LOC100499624 (Citrate synthase) in Glycine max

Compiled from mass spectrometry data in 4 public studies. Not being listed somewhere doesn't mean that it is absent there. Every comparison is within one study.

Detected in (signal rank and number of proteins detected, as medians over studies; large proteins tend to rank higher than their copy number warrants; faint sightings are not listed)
  leaf; no. 1000 of 4000 (2 studies, 440 to 1500)
  leaf (Glycine max with Tetranychus urticae); no. 460 of 840 (1 study)
  tofu; no. 700 of 1300 (1 study)
  miso (microbial community with Glycine max); no. 680 of 1200 (1 study)
  root; no. 1800 of 5500 (1 study)